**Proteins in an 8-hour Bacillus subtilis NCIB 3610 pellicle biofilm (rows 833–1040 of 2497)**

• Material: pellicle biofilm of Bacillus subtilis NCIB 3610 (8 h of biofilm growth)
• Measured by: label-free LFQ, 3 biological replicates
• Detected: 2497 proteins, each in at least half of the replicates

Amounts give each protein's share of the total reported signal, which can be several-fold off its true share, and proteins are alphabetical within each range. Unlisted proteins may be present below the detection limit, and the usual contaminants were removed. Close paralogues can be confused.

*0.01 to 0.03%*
{"Gene": "addA", "Protein": "ATP-dependent helicase/nuclease subunit A"}
{"Gene": "alr1", "Protein": "Alanine racemase 1"}
{"Gene": "appD", "Protein": "Oligopeptide transport ATP-binding protein AppD"}
{"Gene": "aroK", "Protein": "Shikimate kinase"}
{"Gene": "artQ", "Protein": "Arginine transport system permease protein ArtQ"}
{"Gene": "azr", "Protein": "FMN-dependent NADPH-azoreductase"}
{"Gene": "besA", "Protein": "Ferri-bacillibactin esterase BesA"}
{"Gene": "bfmBC", "Protein": "Dihydrolipoyl dehydrogenase"}
{"Gene": "bmrA", "Protein": "Multidrug resistance ABC transporter ATP-binding/permease protein BmrA"}
{"Gene": "bshA", "Protein": "N-acetyl-alpha-D-glucosaminyl L-malate synthase"}
{"Gene": "buk", "Protein": "Probable butyrate kinase"}
{"Gene": "cggR", "Protein": "Central glycolytic genes regulator"}
{"Gene": "cgoX", "Protein": "Coproporphyrinogen III oxidase"}
{"Gene": "clpE", "Protein": "ATP-dependent Clp protease ATP-binding subunit ClpE"}
{"Gene": "coaBC", "Protein": "Coenzyme A biosynthesis bifunctional protein CoaBC"}
{"Gene": "comA", "Protein": "Transcriptional regulatory protein ComA"}
{"Gene": "cspR", "Protein": "Putative tRNA (cytidine(34)-2'-O)-methyltransferase"}
{"Gene": "cutI", "Protein": "Copper-binding protein CutI"}
{"Gene": "defB", "Protein": "Peptide deformylase 2"}
{"Gene": "degV", "Protein": "Protein DegV"}
{"Gene": "dppA", "Protein": "D-aminopeptidase"}
{"Gene": "dus2", "Protein": "Probable tRNA-dihydrouridine synthase 2"}
{"Gene": "era", "Protein": "GTPase Era"}
{"Gene": "etfA", "Protein": "Electron transfer flavoprotein subunit alpha"}
{"Gene": "fbp", "Protein": "Fructose-1,6-bisphosphatase class 3"}
{"Gene": "fliM", "Protein": "Flagellar motor switch protein FliM"}
{"Gene": "fur", "Protein": "Ferric uptake regulation protein"}
{"Gene": "gamA", "Protein": "Glucosamine-6-phosphate deaminase 2"}
{"Gene": "gamP", "Protein": "PTS system glucosamine-specific EIICBA component"}
{"Gene": "gatC", "Protein": "Glutamyl-tRNA(Gln) amidotransferase subunit C"}
{"Gene": "ggaB", "Protein": "Minor teichoic acid biosynthesis protein GgaB"}
{"Gene": "hemC", "Protein": "Porphobilinogen deaminase"}
{"Gene": "hflX", "Protein": "GTPase HflX"}
{"Gene": "hisH", "Protein": "Imidazole glycerol phosphate synthase subunit HisH"}
{"Gene": "htrB", "Protein": "Serine protease Do-like HtrB"}
{"Gene": "kapB", "Protein": "Kinase-associated lipoprotein B"}
{"Gene": "kduI", "Protein": "4-deoxy-L-threo-5-hexosulose-uronate ketol-isomerase"}
{"Gene": "ktrC", "Protein": "Ktr system potassium uptake protein C"}
{"Gene": "lexA", "Protein": "LexA repressor"}
{"Gene": "licR", "Protein": "Probable licABCH operon regulator"}
{"Gene": "lutB", "Protein": "Lactate utilization protein B"}
{"Gene": "lutC", "Protein": "Lactate utilization protein C"}
{"Gene": "mcsA", "Protein": "Protein-arginine kinase activator protein"}
{"Gene": "mgfK", "Protein": "Gluconeogenesis factor"}
{"Gene": "mhqA", "Protein": "Putative ring-cleaving dioxygenase MhqA"}
{"Gene": "minC", "Protein": "Septum site-determining protein MinC"}
{"Gene": "mnaA", "Protein": "UDP-N-acetylglucosamine 2-epimerase"}
{"Gene": "mnmA", "Protein": "tRNA-specific 2-thiouridylase MnmA"}
{"Gene": "mntR", "Protein": "HTH-type transcriptional regulator MntR"}
{"Gene": "moeA", "Protein": "Molybdopterin molybdenumtransferase"}
{"Gene": "mreC", "Protein": "Cell shape-determining protein MreC"}
{"Gene": "mtlD", "Protein": "Mannitol-1-phosphate 5-dehydrogenase"}
{"Gene": "mtlF", "Protein": "Mannitol-specific phosphotransferase enzyme IIA component"}
{"Gene": "nagA", "Protein": "N-acetylglucosamine-6-phosphate deacetylase"}
{"Gene": "nfo", "Protein": "Probable endonuclease 4"}
{"Gene": "nfrA2", "Protein": "FMN reductase [NAD(P)H]"}
{"Gene": "nifS", "Protein": "Putative cysteine desulfurase NifS"}
{"Gene": "nusB", "Protein": "Transcription antitermination protein NusB"}
{"Gene": "pabB", "Protein": "Aminodeoxychorismate synthase component 1"}
{"Gene": "parE", "Protein": "DNA topoisomerase 4 subunit B"}
{"Gene": "pbpB", "Protein": "Penicillin-binding protein 2B"}
{"Gene": "pdaC", "Protein": "Peptidoglycan-N-acetylmuramic acid deacetylase PdaC"}
{"Gene": "pdhI", "Protein": "Pyruvate dehydrogenase inhibitor"}
{"Gene": "pgpH", "Protein": "Cyclic-di-AMP phosphodiesterase PgpH"}
{"Gene": "pncA", "Protein": "Uncharacterized isochorismatase family protein PncA"}
{"Gene": "polC", "Protein": "DNA polymerase III PolC-type"}
{"Gene": "ppaX", "Protein": "Pyrophosphatase PpaX"}
{"Gene": "prpC", "Protein": "Protein phosphatase PrpC"}
{"Gene": "queC", "Protein": "7-cyano-7-deazaguanine synthase"}
{"Gene": "queF", "Protein": "NADPH-dependent 7-cyano-7-deazaguanine reductase"}
{"Gene": "rapB", "Protein": "Response regulator aspartate phosphatase B"}
{"Gene": "rapF", "Protein": "Regulatory protein RapF"}
{"Gene": "rbfA", "Protein": "Ribosome-binding factor A"}
{"Gene": "recJ", "Protein": "Single-stranded-DNA-specific exonuclease RecJ"}
{"Gene": "ribC", "Protein": "Bifunctional riboflavin kinase/FMN adenylyltransferase"}
{"Gene": "ribR", "Protein": "RNA-binding riboflavin kinase RibR"}
{"Gene": "rimM", "Protein": "Ribosome maturation factor RimM"}
{"Gene": "rluB", "Protein": "Ribosomal large subunit pseudouridine synthase B"}
{"Gene": "rocA", "Protein": "1-pyrroline-5-carboxylate dehydrogenase"}
{"Gene": "rpe", "Protein": "Ribulose-phosphate 3-epimerase"}
{"Gene": "rqcH", "Protein": "Rqc2 homolog RqcH"}
{"Gene": "rsbRB", "Protein": "RsbT co-antagonist protein RsbRB"}
{"Gene": "rsbT", "Protein": "Serine/threonine-protein kinase RsbT"}
{"Gene": "rsfS", "Protein": "Ribosomal silencing factor RsfS"}
{"Gene": "rsmG", "Protein": "Ribosomal RNA small subunit methyltransferase G"}
{"Gene": "sdaAA", "Protein": "Probable L-serine dehydratase, alpha chain"}
{"Gene": "sftA", "Protein": "DNA translocase SftA"}
{"Gene": "smc", "Protein": "Chromosome partition protein Smc"}
{"Gene": "soj", "Protein": "Sporulation initiation inhibitor protein Soj"}
{"Gene": "speA", "Protein": "Arginine decarboxylase"}
{"Gene": "spoVS", "Protein": "Stage V sporulation protein S"}
{"Gene": "sppA", "Protein": "Putative signal peptide peptidase SppA"}
{"Gene": "srfAD", "Protein": "Surfactin synthase thioesterase subunit"}
{"Gene": "sunT", "Protein": "Sublancin-168-processing and transport ATP-binding protein sunT"}
{"Gene": "trmB", "Protein": "tRNA (guanine-N(7)-)-methyltransferase"}
{"Gene": "tsaB", "Protein": "tRNA threonylcarbamoyladenosine biosynthesis protein TsaB"}
{"Gene": "uppS", "Protein": "Isoprenyl transferase"}
{"Gene": "yaaN", "Protein": "Uncharacterized protein YaaN"}
{"Gene": "yabN", "Protein": "Uncharacterized protein YabN"}
{"Gene": "yacD", "Protein": "Putative peptidyl-prolyl cis-trans isomerase YacD"}
{"Gene": "ycgL", "Protein": "Uncharacterized protein YcgL"}
{"Gene": "ycgT", "Protein": "Ferredoxin--NADP reductase 1"}
{"Gene": "ycnE", "Protein": "Putative monooxygenase YcnE"}
{"Gene": "ycsN", "Protein": "Uncharacterized oxidoreductase YcsN"}
{"Gene": "ydaD", "Protein": "General stress protein 39"}
{"Gene": "ydbJ", "Protein": "Uncharacterized ABC transporter ATP-binding protein YdbJ"}
{"Gene": "ydiF", "Protein": "Putative ATP-binding protein YdiF"}
{"Gene": "ydiO", "Protein": "Type II methyltransferase M1.BsuMI"}
{"Gene": "yeeB", "Protein": "Putative ATP-dependent helicase YeeB"}
{"Gene": "yeeF", "Protein": "Toxin YeeF"}
{"Gene": "yfmG", "Protein": "Uncharacterized protein YfmG"}
{"Gene": "yfmL", "Protein": "Probable ATP-dependent RNA helicase YfmL"}
{"Gene": "yhcW", "Protein": "Putative phosphatase YhcW"}
{"Gene": "yhdL", "Protein": "Probable anti-sigma-M factor YhdL"}
{"Gene": "yhdP", "Protein": "UPF0053 protein YhdP"}
{"Gene": "yhfT", "Protein": "Uncharacterized acyl--CoA ligase YhfT"}
{"Gene": "yitS", "Protein": "DegV domain-containing protein YitS"}
{"Gene": "yitU", "Protein": "5-amino-6-(5-phospho-D-ribitylamino)uracil phosphatase YitU"}
{"Gene": "yjbL", "Protein": "UPF0738 protein YjbL"}
{"Gene": "yjdA", "Protein": "Uncharacterized oxidoreductase YjdA"}
{"Gene": "yjgC", "Protein": "Probable oxidoreductase YjgC"}
{"Gene": "yknW", "Protein": "Membrane protein YknW"}
{"Gene": "yknX", "Protein": "Putative efflux system component YknX"}
{"Gene": "ykuI", "Protein": "Uncharacterized EAL-domain containing protein YkuI"}
{"Gene": "ykuJ", "Protein": "Uncharacterized protein YkuJ"}
{"Gene": "ykuP", "Protein": "Probable flavodoxin 2"}
{"Gene": "ylaL", "Protein": "Uncharacterized protein YlaL"}
{"Gene": "ylaN", "Protein": "UPF0358 protein YlaN"}
{"Gene": "ymcA", "Protein": "Uncharacterized protein YmcA"}
{"Gene": "yndB", "Protein": "Uncharacterized protein YndB"}
{"Gene": "yocD", "Protein": "Putative carboxypeptidase YocD"}
{"Gene": "yodJ", "Protein": "Putative carboxypeptidase YodJ"}
{"Gene": "yoeB", "Protein": "Uncharacterized protein YoeB"}
{"Gene": "yopR", "Protein": "SPbeta prophage-derived uncharacterized protein YopR"}
{"Gene": "yqcG", "Protein": "Toxin YqcG"}
{"Gene": "yqhS", "Protein": "3-dehydroquinate dehydratase"}
{"Gene": "yqzD", "Protein": "Uncharacterized protein YqzD"}
{"Gene": "yrdC", "Protein": "Uncharacterized isochorismatase family protein YrdC"}
{"Gene": "yrpB", "Protein": "Probable nitronate monooxygenase"}
{"Gene": "yrrT", "Protein": "Uncharacterized methyltransferase YrrT"}
{"Gene": "ytbQ", "Protein": "Uncharacterized protein YtbQ"}
{"Gene": "ytcJ", "Protein": "Putative amidohydrolase YtcJ"}
{"Gene": "ytkP", "Protein": "Probable cysteine synthase"}
{"Gene": "ytwF", "Protein": "Putative sulfurtransferase YtwF"}
{"Gene": "ytxK", "Protein": "Uncharacterized protein YtxK"}
{"Gene": "ytzB", "Protein": "Uncharacterized protein YtzB"}
{"Gene": "yusI", "Protein": "Uncharacterized protein YusI"}
{"Gene": "yutE", "Protein": "Putative RNase YutE"}
{"Gene": "yuxL", "Protein": "Uncharacterized peptidase YuxL"}
{"Gene": "yvbH", "Protein": "Uncharacterized protein YvbH"}
{"Gene": "yvcA", "Protein": "Putative lipoprotein YvcA"}
{"Gene": "yvrP", "Protein": "Putative efflux system protein YvrP"}
{"Gene": "ywlC", "Protein": "Threonylcarbamoyl-AMP synthase"}
{"Gene": "ywqJ", "Protein": "Toxin YwqJ"}
{"Gene": "ywqK", "Protein": "Immunity protein YwqK"}
{"Gene": "yxeN", "Protein": "Probable amino-acid permease protein YxeN"}

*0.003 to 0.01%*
{"Gene": "ansB", "Name": "Aspartate ammonia-lyase"}
{"Gene": "ccpN", "Name": "Transcriptional repressor CcpN"}
{"Gene": "ccrZ", "Name": "Cell cycle regulator CcrZ"}
{"Gene": "cymR", "Name": "HTH-type transcriptional regulator CymR"}
{"Gene": "dnaX", "Name": "DNA polymerase III subunit tau"}
{"Gene": "glcK", "Name": "Glucokinase"}
{"Gene": "gltB", "Name": "Glutamate synthase [NADPH] small chain"}
{"Gene": "hpr", "Name": "DNA-binding transcriptional repressor ScoC"}
{"Gene": "ispE", "Name": "4-diphosphocytidyl-2-C-methyl-D-erythritol kinase"}
{"Gene": "khpB", "Name": "RNA-binding protein KhpB"}
{"Gene": "licH", "Name": "Probable 6-phospho-beta-glucosidase"}
{"Gene": "lytE", "Name": "Probable peptidoglycan endopeptidase LytE"}
{"Gene": "mecA", "Name": "Adapter protein MecA 1"}
{"Gene": "mltG", "Name": "Endolytic murein transglycosylase"}
{"Gene": "mrgA", "Name": "Metalloregulation DNA-binding stress protein"}
{"Gene": "oppC", "Name": "Oligopeptide transport system permease protein OppC"}
{"Gene": "pbpH", "Name": "Penicillin-binding protein H"}
{"Gene": "phoR", "Name": "Alkaline phosphatase synthesis sensor protein PhoR"}
{"Gene": "pksG", "Name": "Polyketide biosynthesis 3-hydroxy-3-methylglutaryl-ACP synthase PksG"}
{"Gene": "proB", "Name": "Glutamate 5-kinase 1"}
{"Gene": "proI", "Name": "Pyrroline-5-carboxylate reductase 2"}
{"Gene": "pxpB", "Name": "5-oxoprolinase subunit B"}
{"Gene": "pxpC", "Name": "5-oxoprolinase subunit C"}
{"Gene": "rapK", "Name": "Regulatory protein RapK"}
{"Gene": "rasP", "Name": "Regulator of sigma-W protease RasP"}
{"Gene": "rlmN", "Name": "Probable dual-specificity RNA methyltransferase RlmN"}
{"Gene": "rpoY", "Name": "DNA-directed RNA polymerase subunit epsilon"}
{"Gene": "sdaAB", "Name": "Probable L-serine dehydratase, beta chain"}
{"Gene": "sipS", "Name": "Signal peptidase I S"}
{"Gene": "tcyP", "Name": "L-cystine uptake protein TcyP"}
{"Gene": "trmK", "Name": "tRNA (adenine(22)-N(1))-methyltransferase"}
{"Gene": "udk", "Name": "Uridine kinase"}
{"Gene": "ybeY", "Name": "Endoribonuclease YbeY"}
{"Gene": "ybgG", "Name": "Homocysteine S-methyltransferase YbgG"}
{"Gene": "ycsD", "Name": "Uncharacterized protein YcsD"}
{"Gene": "yezG", "Name": "Immunity protein YezG"}
{"Gene": "yfjO", "Name": "Uncharacterized RNA methyltransferase YfjO"}
{"Gene": "yhxD", "Name": "Uncharacterized oxidoreductase YhxD"}
{"Gene": "yitV", "Name": "Putative esterase YitV"}
{"Gene": "yjcN", "Name": "Uncharacterized protein YjcN"}
{"Gene": "ykuU", "Name": "Putative peroxiredoxin YkuU"}
{"Gene": "ykvS", "Name": "Uncharacterized protein YkvS"}
{"Gene": "ylbN", "Name": "Uncharacterized protein YlbN"}
{"Gene": "ylmE", "Name": "Pyridoxal phosphate homeostasis protein"}
{"Gene": "yloU", "Name": "Uncharacterized protein YloU"}
{"Gene": "yocK", "Name": "General stress protein 16O"}
{"Gene": "yozO", "Name": "Uncharacterized protein YozO"}
{"Gene": "yqeI", "Name": "Probable RNA-binding protein YqeI"}
{"Gene": "ysnB", "Name": "Probable metallophosphoesterase YsnB"}
{"Gene": "yvaQ", "Name": "Putative sensory transducer protein YvaQ"}
{"Gene": "yvrE", "Name": "Putative sugar lactone lactonase YvrE"}
{"Gene": "yydI", "Name": "Probable peptide export ATP-binding protein YydI"}